CTHT_0001800 (Uncharacterized protein), Chaetomium thermophilum

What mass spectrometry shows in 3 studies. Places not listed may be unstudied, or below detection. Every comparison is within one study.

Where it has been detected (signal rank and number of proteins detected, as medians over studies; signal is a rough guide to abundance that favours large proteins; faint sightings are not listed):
- mycelium  rank 550 of 3700 (1 study)
- cultured cells  rank 900 of 5000 (1 study)

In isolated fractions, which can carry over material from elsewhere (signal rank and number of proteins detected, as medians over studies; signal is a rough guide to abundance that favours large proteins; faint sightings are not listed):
- cultured cells, high-molecular-weight SEC fractions  rank 500 of 3000 (1 study)